== Enterococcus faecalis tuf (Elongation factor Tu) ==

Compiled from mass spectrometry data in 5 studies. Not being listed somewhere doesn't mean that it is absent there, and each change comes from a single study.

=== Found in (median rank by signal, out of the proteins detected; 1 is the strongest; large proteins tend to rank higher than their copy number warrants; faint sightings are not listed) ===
* cultured cells  no. 5 of 1700 (3 studies, 1 to 25)
* biofilm (Proteus mirabilis with Enterococcus faecalis)  no. 28 of 5000 (1 study)

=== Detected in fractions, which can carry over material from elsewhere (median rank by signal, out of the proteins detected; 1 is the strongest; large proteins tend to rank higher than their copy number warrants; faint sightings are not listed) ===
* cultured cells, soluble fraction  no. 2 of 1500 (1 study)